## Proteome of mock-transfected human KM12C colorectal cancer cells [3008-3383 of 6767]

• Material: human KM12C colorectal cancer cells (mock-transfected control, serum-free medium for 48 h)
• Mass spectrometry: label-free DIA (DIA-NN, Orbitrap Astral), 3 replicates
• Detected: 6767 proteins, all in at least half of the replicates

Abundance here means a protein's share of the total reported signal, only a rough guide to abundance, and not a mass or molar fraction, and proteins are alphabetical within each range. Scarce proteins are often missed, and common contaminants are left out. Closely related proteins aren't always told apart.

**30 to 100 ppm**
symbol,accession,protein name
AAR2,Q9Y312,Protein AAR2 homolog
AATF,Q9NY61,Protein AATF
ABCG2,Q9UNQ0,Broad substrate specificity ATP-binding cassette transporter ABCG2
ABHD17C,Q6PCB6,Alpha/beta hydrolase domain-containing protein 17C
ABR,Q12979,Active breakpoint cluster region-related protein
ACAP2,Q15057,"Arf-GAP with coiled-coil, ANK repeat and PH domain-containing protein 2"
ACTR10,Q9NZ32,Actin-related protein 10
ADPGK,Q9BRR6,ADP-dependent glucokinase
AIDA,Q96BJ3,"Axin interactor, dorsalization-associated protein"
AIFM2,Q9BRQ8,Ferroptosis suppressor protein 1
AKAP9,Q99996,A-kinase anchor protein 9
AKR7A3,O95154,Aldo-keto reductase family 7 member A3
ALG2,Q9H553,"Alpha-1,3/1,6-mannosyltransferase ALG2"
AMPD3,Q01432,AMP deaminase 3
ANKZF1,Q9H8Y5,tRNA endonuclease ANKZF1
AP1S1,P61966,AP-1 complex subunit sigma-1A
ARFGAP3,Q9NP61,ADP-ribosylation factor GTPase-activating protein 3
ARFGEF1,Q9Y6D6,Brefeldin A-inhibited guanine nucleotide-exchange protein 1
ARHGAP12,Q8IWW6,Rho GTPase-activating protein 12
ARID1A,O14497,AT-rich interactive domain-containing protein 1A
ASF1A,Q9Y294,Histone chaperone ASF1A
ATG101,Q9BSB4,Autophagy-related protein 101
ATG3,Q9NT62,Ubiquitin-like-conjugating enzyme ATG3
ATL2,Q8NHH9,Atlastin-2
AURKB,Q96GD4,Aurora kinase B
B2M,P61769,Beta-2-microglobulin
BCAP29,Q9UHQ4,B-cell receptor-associated protein 29
BMS1,Q14692,Ribosome biogenesis protein BMS1 homolog
BNIP1,Q12981,Vesicle transport protein SEC20
BUD23,O43709,18S rRNA (guanine-N(7))-methyltransferase
CANT1,Q8WVQ1,Soluble calcium-activated nucleotidase 1
CAPN5,O15484,Calpain-5
CASP8,Q14790,Caspase-8
CAVIN1,Q6NZI2,Caveolae-associated protein 1
CCDC86,Q9H6F5,Coiled-coil domain-containing protein 86
CCDC87,Q9NVE4,Coiled-coil domain-containing protein 87
CCZ1B/CCZ1,P86790,Vacuolar fusion protein CCZ1 homolog B
CD58,P19256,Lymphocyte function-associated antigen 3
CDS1,Q92903,Phosphatidate cytidylyltransferase 1
CEBPZ,Q03701,CCAAT/enhancer-binding protein zeta
CEP170,Q5SW79,Centrosomal protein of 170 kDa
CERS6,Q6ZMG9,Ceramide synthase 6
CFDP1,Q9UEE9,Craniofacial development protein 1
CGGBP1,Q9UFW8,CGG triplet repeat-binding protein 1
CHAMP1,Q96JM3,Chromosome alignment-maintaining phosphoprotein 1
CIAO2A,Q9H5X1,Cytosolic iron-sulfur assembly component 2A
CLASP1,Q7Z460,CLIP-associating protein 1
CLCN7,P51798,H(+)/Cl(-) exchange transporter 7
CLDN3,O15551,Claudin-3
CLIP2,Q9UDT6,CAP-Gly domain-containing linker protein 2
CNOT11,Q9UKZ1,CCR4-NOT transcription complex subunit 11
COG2,Q14746,Conserved oligomeric Golgi complex subunit 2
COG3,Q96JB2,Conserved oligomeric Golgi complex subunit 3
COG5,Q9UP83,Conserved oligomeric Golgi complex subunit 5
COG6,Q9Y2V7,Conserved oligomeric Golgi complex subunit 6
COIL,P38432,Coilin
COPS7B,Q9H9Q2,COP9 signalosome complex subunit 7b
COQ8A,Q8NI60,"Atypical kinase COQ8A, mitochondrial"
CRACR2A,Q9BSW2,EF-hand calcium-binding domain-containing protein 4B
CRELD2,Q6UXH1,Protein disulfide isomerase CRELD2
CYBC1,Q9BQA9,Cytochrome b-245 chaperone 1
CYTH2,Q99418,Cytohesin-2
DBI,P07108,Acyl-CoA-binding protein
DCAF13,Q9NV06,DDB1- and CUL4-associated factor 13
DDX20,Q9UHI6,Probable ATP-dependent RNA helicase DDX20
DDX55,Q8NHQ9,ATP-dependent RNA helicase DDX55
DENND10,Q8TCE6,DENN domain-containing protein 10
DHCR24,Q15392,Delta(24)-sterol reductase
DHODH,Q02127,"Dihydroorotate dehydrogenase (quinone), mitochondrial"
DHPS,P49366,Deoxyhypusine synthase
DHRS7B,Q6IAN0,Dehydrogenase/reductase SDR family member 7B
DHX16,O60231,Pre-mRNA-splicing factor ATP-dependent RNA helicase DHX16
DHX35,Q9H5Z1,Probable ATP-dependent RNA helicase DHX35
DHX38,Q92620,Pre-mRNA-splicing factor ATP-dependent RNA helicase PRP16
DIAPH2,O60879,Protein diaphanous homolog 2
DIMT1,Q9UNQ2,Dimethyladenosine transferase
DIP2B,Q9P265,Disco-interacting protein 2 homolog B
DMAC2,Q9NW81,Distal membrane-arm assembly complex protein 2
DNAAF5,Q86Y56,Dynein axonemal assembly factor 5
DOCK1,Q14185,Dedicator of cytokinesis protein 1
DOCK5,Q9H7D0,Dedicator of cytokinesis protein 5
DPF2,Q92785,Zinc finger protein ubi-d4
DPH2,Q9BQC3,2-(3-amino-3-carboxypropyl)histidine synthase subunit 2
DUS3L,Q96G46,tRNA-dihydrouridine(47) synthase [NAD(P)(+)]-like
EAPP,Q56P03,E2F-associated phosphoprotein
EED,O75530,Polycomb protein EED
EEFSEC,P57772,Selenocysteine-specific elongation factor
EGFR,P00533,Epidermal growth factor receptor
EHBP1,Q8NDI1,EH domain-binding protein 1
EHF,Q9NZC4,ETS homologous factor
EIF1AD,Q8N9N8,Probable RNA-binding protein EIF1AD
ELOC,Q15369,Elongin-C
ERAP2,Q6P179,Endoplasmic reticulum aminopeptidase 2
ERBIN,Q96RT1,Erbin
ERH,P84090,Enhancer of rudimentary homolog
ETFDH,Q16134,"Electron transfer flavoprotein-ubiquinone oxidoreductase, mitochondrial"
EXOC2,Q96KP1,Exocyst complex component 2
EXOC5,O00471,Exocyst complex component 5
FADS2,O95864,Acyl-CoA 6-desaturase
FAM114A1,Q8IWE2,Protein NOXP20
FAM210A,Q96ND0,Protein FAM210A
FAM32A,Q9Y421,Protein FAM32A
FAM83H,Q6ZRV2,Protein FAM83H
FAM98A,Q8NCA5,Protein FAM98A
FIP1L1,Q6UN15,Pre-mRNA 3'-end-processing factor FIP1
FMR1,Q06787,Fragile X messenger ribonucleoprotein 1
FN3K,Q9H479,Fructosamine-3-kinase
FNTA,P49354,Protein farnesyltransferase/geranylgeranyltransferase type-1 subunit alpha
FRK,P42685,Tyrosine-protein kinase FRK
GABPA,Q06546,GA-binding protein alpha chain
GALK2,Q01415,N-acetylgalactosamine kinase
GATB,O75879,"Glutamyl-tRNA(Gln) amidotransferase subunit B, mitochondrial"
GCLM,P48507,Glutamate--cysteine ligase regulatory subunit
GDAP1,Q8TB36,Ganglioside-induced differentiation-associated protein 1
GDF15,Q99988,Growth/differentiation factor 15
GIPC2,Q8TF65,PDZ domain-containing protein GIPC2
GNG12,Q9UBI6,Guanine nucleotide-binding protein G(I)/G(S)/G(O) subunit gamma-12
GNPDA2,Q8TDQ7,Glucosamine-6-phosphate deaminase 2
GOLM1,Q8NBJ4,Golgi membrane protein 1
GPATCH8,Q9UKJ3,G patch domain-containing protein 8
GSTCD,Q8NEC7,Glutathione S-transferase C-terminal domain-containing protein
GTF2H1,P32780,General transcription factor IIH subunit 1
GTF3C4,Q9UKN8,General transcription factor 3C polypeptide 4
GTPBP1,O00178,GTP-binding protein 1
GTPBP3,Q969Y2,"5-taurinomethyluridine-[tRNA] synthase subunit GTPB3, mitochondrial"
GTPBP6,O43824,Putative GTP-binding protein 6
GUF1,Q8N442,"Translation factor GUF1, mitochondrial"
H6PD,O95479,GDH/6PGL endoplasmic bifunctional protein
HACL1,Q9UJ83,2-hydroxyacyl-CoA lyase 1
HAT1,O14929,Histone acetyltransferase type B catalytic subunit
HBS1L,Q9Y450,HBS1-like protein
HDAC3,O15379,Histone deacetylase 3
HDDC3,Q8N4P3,"Guanosine-3',5'-bis(diphosphate) 3'-pyrophosphohydrolase MESH1"
HMBS,P08397,Porphobilinogen deaminase
HPS1,Q92902,BLOC-3 complex member HPS1
IDI1,Q13907,Isopentenyl-diphosphate Delta-isomerase 1
IFI35,P80217,Interferon-induced 35 kDa protein
IKBIP,Q70UQ0,Inhibitor of nuclear factor kappa-B kinase-interacting protein
INTS14,Q96SY0,Integrator complex subunit 14
INTS9,Q9NV88,Integrator complex subunit 9
IPO11,Q9UI26,Importin-11
IRF6,O14896,Interferon regulatory factor 6
ITGAV,P06756,Integrin alpha-V
ITSN2,Q9NZM3,Intersectin-2
KBTBD11,O94819,Kelch repeat and BTB domain-containing protein 11
KCTD9,Q7L273,BTB/POZ domain-containing protein KCTD9
KRT7,P08729,"Keratin, type II cytoskeletal 7"
LAMTOR2,Q9Y2Q5,Ragulator complex protein LAMTOR2
LDAH,Q9H6V9,Lipid droplet-associated hydrolase
LGMN,Q99538,Legumain
LIPA,P38571,Lysosomal acid lipase/cholesteryl ester hydrolase
LLGL1,Q15334,Lethal(2) giant larvae protein homolog 1
LSM3,P62310,U6 snRNA-associated Sm-like protein LSm3
MAD1L1,Q9Y6D9,Mitotic spindle assembly checkpoint protein MAD1
MANBA,O00462,Beta-mannosidase
MAP2K4,P45985,Dual specificity mitogen-activated protein kinase kinase 4
MAPK13,O15264,Mitogen-activated protein kinase 13
MCF2L,O15068,Guanine nucleotide exchange factor DBS
METTL1,Q9UBP6,tRNA (guanine-N(7)-)-methyltransferase
METTL16,Q86W50,RNA N(6)-adenosine-methyltransferase METTL16
MFSD1,Q9H3U5,Lysosomal dipeptide transporter MFSD1
MICU2,Q8IYU8,"Calcium uptake protein 2, mitochondrial"
MLF2,Q15773,Myeloid leukemia factor 2
MLYCD,O95822,"Malonyl-CoA decarboxylase, mitochondrial"
MOCS3,O95396,Adenylyltransferase and sulfurtransferase MOCS3
MOV10,Q9HCE1,Helicase MOV-10
MPHOSPH6,Q99547,M-phase phosphoprotein 6
MRPL49,Q13405,Large ribosomal subunit protein mL49
MRPS31,Q92665,Small ribosomal subunit protein mS31
MUTYH,Q9UIF7,Adenine DNA glycosylase
MYSM1,Q5VVJ2,Deubiquitinase MYSM1
NAA35,Q5VZE5,"N-alpha-acetyltransferase 35, NatC auxiliary subunit"
NADSYN1,Q6IA69,Glutamine-dependent NAD(+) synthetase
NAGA,P17050,Alpha-N-acetylgalactosaminidase
NCAPG,Q9BPX3,Condensin complex subunit 3
NCBP3,Q53F19,Nuclear cap-binding protein subunit 3
NDC1,Q9BTX1,Nucleoporin NDC1
NDUFA11,Q86Y39,NADH dehydrogenase [ubiquinone] 1 alpha subcomplex subunit 11
NDUFB1,O75438,NADH dehydrogenase [ubiquinone] 1 beta subcomplex subunit 1
NDUFV2,P19404,"NADH dehydrogenase [ubiquinone] flavoprotein 2, mitochondrial"
NECTIN2,Q92692,Nectin-2
NELFB,Q8WX92,Negative elongation factor B
NFATC2IP,Q8NCF5,NFATC2-interacting protein
NFKB1,P19838,Nuclear factor NF-kappa-B p105 subunit
NIPSNAP2,O75323,Protein NipSnap homolog 2
NIT1,Q86X76,Deaminated glutathione amidase
NKAPL/NKAP,Q5M9Q1,NKAP-like protein
NSMCE3,Q96MG7,Non-structural maintenance of chromosomes element 3 homolog
NTMT1,Q9BV86,N-terminal Xaa-Pro-Lys N-methyltransferase 1
NUCKS1,Q9H1E3,Nuclear ubiquitous casein and cyclin-dependent kinase substrate 1
NUDT16L1,Q9BRJ7,Tudor-interacting repair regulator protein
NUP58,Q9BVL2,Nucleoporin p58/p45
OCLN,Q16625,Occludin
OSBPL9,Q96SU4,Oxysterol-binding protein-related protein 9
PAAF1,Q9BRP4,Proteasomal ATPase-associated factor 1
PAK1IP1,Q9NWT1,p21-activated protein kinase-interacting protein 1
PATL1,Q86TB9,Protein PAT1 homolog 1
PBRM1,Q86U86,Protein polybromo-1
PCDHB13,Q9Y5F0,Protocadherin beta-13
PCYOX1L,Q8NBM8,Prenylcysteine oxidase 1-like
PDE6D,O43924,"Retinal rod rhodopsin-sensitive cGMP 3',5'-cyclic phosphodiesterase subunit delta"
PDK3,Q15120,"[Pyruvate dehydrogenase (acetyl-transferring)] kinase isozyme 3, mitochondrial"
PDPK1,O15530,3-phosphoinositide-dependent protein kinase 1
PDSS2,Q86YH6,All trans-polyprenyl-diphosphate synthase PDSS2
PFDN1,O60925,Prefoldin subunit 1
PFDN6,O15212,Prefoldin subunit 6
PGPEP1,Q9NXJ5,Pyroglutamyl-peptidase 1
PHKB,Q93100,Phosphorylase b kinase regulatory subunit beta
PHKG2,P15735,"Phosphorylase b kinase gamma catalytic chain, liver/testis isoform"
PI4KA,P42356,Phosphatidylinositol 4-kinase alpha
PIGK,Q92643,GPI-anchor transamidase
PIP4K2A,P48426,Phosphatidylinositol 5-phosphate 4-kinase type-2 alpha
PISD,Q9UG56,"Phosphatidylserine decarboxylase proenzyme, mitochondrial"
PML,P29590,Protein PML
POLD2,P49005,DNA polymerase delta subunit 2
POLR1G,O15446,DNA-directed RNA polymerase I subunit RPA34
POLR3C,Q9BUI4,DNA-directed RNA polymerase III subunit RPC3
POLR3F,Q9H1D9,DNA-directed RNA polymerase III subunit RPC6
POLRMT,O00411,"DNA-directed RNA polymerase, mitochondrial"
PPM1B,O75688,Protein phosphatase 1B
PPP1R10,Q96QC0,Serine/threonine-protein phosphatase 1 regulatory subunit 10
PREPL,Q4J6C6,Prolyl endopeptidase-like
PRORP,O15091,Mitochondrial ribonuclease P catalytic subunit
PSMB9,P28065,Proteasome subunit beta type-9
PTPMT1,Q8WUK0,Phosphatidylglycerophosphatase and protein-tyrosine phosphatase 1
PTPN6,P29350,Tyrosine-protein phosphatase non-receptor type 6
PTRH1,Q86Y79,Peptidyl-tRNA hydrolase
QRICH1,Q2TAL8,Transcriptional regulator QRICH1
QRSL1,Q9H0R6,"Glutamyl-tRNA(Gln) amidotransferase subunit A, mitochondrial"
RAB23,Q9ULC3,Ras-related protein Rab-23
RAB9A,P51151,Ras-related protein Rab-9A
RABL6,Q3YEC7,Rab-like protein 6
RARS2,Q5T160,"Probable arginine--tRNA ligase, mitochondrial"
RB1,P06400,Retinoblastoma-associated protein
RBM7,Q9Y580,RNA-binding protein 7
RCN2,Q14257,Reticulocalbin-2
RCOR3,Q9P2K3,REST corepressor 3
RDH14,Q9HBH5,Retinol dehydrogenase 14
REEP4,Q9H6H4,Receptor expression-enhancing protein 4
RFX3,P48380,Transcription factor RFX3
RHOF,Q9HBH0,Rho-related GTP-binding protein RhoF
RIF1,Q5UIP0,Telomere-associated protein RIF1
RIN1,Q13671,Ras and Rab interactor 1
RIOX2,Q8IUF8,Ribosomal oxygenase 2
RNF169,Q8NCN4,E3 ubiquitin-protein ligase RNF169
RNF214,Q8ND24,RING finger protein 214
ROCK1,Q13464,Rho-associated protein kinase 1
RPUSD2,Q8IZ73,Pseudouridylate synthase RPUSD2
RSBN1,Q5VWQ0,Lysine-specific demethylase 9
RWDD1,Q9H446,RWD domain-containing protein 1
S100A14,Q9HCY8,Protein S100-A14
S100A16,Q96FQ6,Protein S100-A16
SDE2,Q6IQ49,Splicing regulator SDE2
SEC24B,O95487,Protein transport protein Sec24B
SELENOS,Q9BQE4,Selenoprotein S
SEMA4B,Q9NPR2,Semaphorin-4B
SENP3,Q9H4L4,Sentrin-specific protease 3
SFXN4,Q6P4A7,Sideroflexin-4
SLC25A19,Q9HC21,Mitochondrial thiamine pyrophosphate carrier
SLC29A1,Q99808,Equilibrative nucleoside transporter 1
SLC39A10,Q9ULF5,Zinc transporter ZIP10
SLC7A6OS,Q96CW6,Probable RNA polymerase II nuclear localization protein SLC7A6OS
SLTM,Q9NWH9,SAFB-like transcription modulator
SMAD4,Q13485,Mothers against decapentaplegic homolog 4
SMAP2,Q8WU79,Stromal membrane-associated protein 2
SNX17,Q15036,Sorting nexin-17
SORT1,Q99523,Sortilin
SPAG7,O75391,Sperm-associated antigen 7
SRFBP1,Q8NEF9,Serum response factor-binding protein 1
SSU72,Q9NP77,RNA polymerase II subunit A C-terminal domain phosphatase SSU72
STAP2,Q9UGK3,Signal-transducing adaptor protein 2
STARD7,Q9NQZ5,"StAR-related lipid transfer protein 7, mitochondrial"
SUMF2,Q8NBJ7,Inactive C-alpha-formylglycine-generating enzyme 2
SUN2,Q9UH99,SUN domain-containing protein 2
SYK,P43405,Tyrosine-protein kinase SYK
TAMM41,Q96BW9,"Phosphatidate cytidylyltransferase, mitochondrial"
TAOK3,Q9H2K8,Serine/threonine-protein kinase TAO3
TBCD,Q9BTW9,Tubulin-specific chaperone D
TCAF1,Q9Y4C2,TRPM8 channel-associated factor 1
TCF25,Q9BQ70,Ribosome quality control complex subunit TCF25
TFCP2,Q12800,Alpha-globin transcription factor CP2
TGFB1I1,O43294,Transforming growth factor beta-1-induced transcript 1 protein
TIMM21,Q9BVV7,Mitochondrial import inner membrane translocase subunit Tim21
TIMM9,Q9Y5J7,Mitochondrial import inner membrane translocase subunit Tim9
TMEM167A,Q8TBQ9,Protein kish-A
TMEM87B,Q96K49,Transmembrane protein 87B
TMX3,Q96JJ7,Protein disulfide-isomerase TMX3
TNKS,O95271,Poly [ADP-ribose] polymerase tankyrase-1
TNPO3,Q9Y5L0,Transportin-3
TNS4,Q8IZW8,Tensin-4
TOM1L1,O75674,TOM1-like protein 1
TP53BP1,Q12888,TP53-binding protein 1
TRAPPC13,A5PLN9,Trafficking protein particle complex subunit 13
TRIP13,Q15645,Pachytene checkpoint protein 2 homolog
TSPAN13,O95857,Tetraspanin-13
TTC1,Q99614,Tetratricopeptide repeat protein 1
TTC27,Q6P3X3,Tetratricopeptide repeat protein 27
TTC39C,Q8N584,Tetratricopeptide repeat protein 39C
TTI2,Q6NXR4,TELO2-interacting protein 2
TUBGCP3,Q96CW5,Gamma-tubulin complex component 3
TXNL4A,P83876,Thioredoxin-like protein 4A
UAP1,Q16222,UDP-N-acetylhexosamine pyrophosphorylase
UBAP2,Q5T6F2,Ubiquitin-associated protein 2
UBXN7,O94888,UBX domain-containing protein 7
UPF3B,Q9BZI7,Regulator of nonsense transcripts 3B
URI1,O94763,Unconventional prefoldin RPB5 interactor 1
USF1,P22415,Upstream stimulatory factor 1
USP11,P51784,Ubiquitin carboxyl-terminal hydrolase 11
UTP6,Q9NYH9,U3 small nucleolar RNA-associated protein 6 homolog
VASP,P50552,Vasodilator-stimulated phosphoprotein
VIPAS39,Q9H9C1,Spermatogenesis-defective protein 39 homolog
VMA12,Q8N511,Vacuolar ATPase assembly protein VMA12
VPS13C,Q709C8,Intermembrane lipid transfer protein VPS13C
VPS16,Q9H269,Vacuolar protein sorting-associated protein 16 homolog
VPS33A,Q96AX1,Vacuolar protein sorting-associated protein 33A
VPS45,Q9NRW7,Vacuolar protein sorting-associated protein 45
VPS53,Q5VIR6,Vacuolar protein sorting-associated protein 53 homolog
WASL,O00401,Actin nucleation-promoting factor WASL
WDR11,Q9BZH6,WD repeat-containing protein 11
WDR4,P57081,tRNA (guanine-N(7)-)-methyltransferase non-catalytic subunit WDR4
XPO6,Q96QU8,Exportin-6
XYLB,O75191,Xylulose kinase
ZDHHC13,Q8IUH4,Palmitoyltransferase ZDHHC13
ZFP91,Q96JP5,E3 ubiquitin-protein ligase ZFP91
ZNF579,Q8NAF0,Zinc finger protein 579
ZNF787,Q6DD87,Zinc finger protein 787
ZPR1,O75312,Zinc finger protein ZPR1

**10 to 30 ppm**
gene,accession,protein
ACTMAP,Q5BKX5,Actin maturation protease
ATG7,O95352,Ubiquitin-like modifier-activating enzyme ATG7
ATP6V0A1,Q93050,V-type proton ATPase 116 kDa subunit a 1
B4GALT1,P15291,"Beta-1,4-galactosyltransferase 1"
BAG5,Q9UL15,BAG family molecular chaperone regulator 5
CCDC93,Q567U6,Coiled-coil domain-containing protein 93
CDS2,O95674,Phosphatidate cytidylyltransferase 2
CELF2,O95319,CUGBP Elav-like family member 2
CHD8,Q9HCK8,Chromodomain-helicase-DNA-binding protein 8
CLP1,Q92989,Polyribonucleotide 5'-hydroxyl-kinase Clp1
CUX1,P39880,Homeobox protein cut-like 1
CWC22,Q9HCG8,Pre-mRNA-splicing factor CWC22 homolog
DDHD1,Q8NEL9,Phospholipase DDHD1
DNAJC11,Q9NVH1,DnaJ homolog subfamily C member 11
DPP7,Q9UHL4,Dipeptidyl peptidase 2
DTD1,Q8TEA8,D-aminoacyl-tRNA deacylase 1
FAM169A,Q9Y6X4,Soluble lamin-associated protein of 75 kDa
FANCI,Q9NVI1,Fanconi anemia group I protein
FASTKD2,Q9NYY8,"FAST kinase domain-containing protein 2, mitochondrial"
FBXL18,Q96ME1,F-box/LRR-repeat protein 18
GALNT4,Q8N4A0,Polypeptide N-acetylgalactosaminyltransferase 4
GALNT5,Q7Z7M9,Polypeptide N-acetylgalactosaminyltransferase 5
GGPS1,O95749,Geranylgeranyl pyrophosphate synthase
GTF2H2C,Q6P1K8,General transcription factor IIH subunit 2-like protein
HERC6,Q8IVU3,Probable E3 ubiquitin-protein ligase HERC6
HSCB,Q8IWL3,Iron-sulfur cluster co-chaperone protein HscB
KCNAB2,Q13303,Voltage-gated potassium channel subunit beta-2
METTL14,Q9HCE5,N(6)-adenosine-methyltransferase non-catalytic subunit METTL14
NHERF2,Q15599,Na(+)/H(+) exchange regulatory cofactor NHE-RF2
NKIRAS2,Q9NYR9,NF-kappa-B inhibitor-interacting Ras-like protein 2
NOL7,Q9UMY1,U3 small nucleolar RNA-associated protein NOL7
P4HA2,O15460,Prolyl 4-hydroxylase subunit alpha-2
PECR,Q9BY49,Peroxisomal trans-2-enoyl-CoA reductase
PEX14,O75381,Peroxisomal membrane protein PEX14
PPP2R1B,P30154,Serine/threonine-protein phosphatase 2A 65 kDa regulatory subunit A beta isoform
RBBP5,Q15291,Retinoblastoma-binding protein 5
RPP25L,Q8N5L8,Ribonuclease P protein subunit p25-like protein
SCN5A,Q14524,Sodium channel protein type 5 subunit alpha
SHOC2,Q9UQ13,Leucine-rich repeat protein SHOC-2
SMARCC1,Q92922,SWI/SNF complex subunit SMARCC1
STAT5B,P51692,Signal transducer and activator of transcription 5B
TGFB1,P01137,Transforming growth factor beta-1 proprotein
THOC1,Q96FV9,THO complex subunit 1
TIMM23,O14925,Mitochondrial import inner membrane translocase subunit Tim23
WDFY1,Q8IWB7,WD repeat and FYVE domain-containing protein 1
WRN,Q14191,Bifunctional 3'-5' exonuclease/ATP-dependent helicase WRN
WTAP,Q15007,Pre-mRNA-splicing regulator WTAP
ZC3H18,Q86VM9,Zinc finger CCCH domain-containing protein 18
ZMAT2,Q96NC0,Zinc finger matrin-type protein 2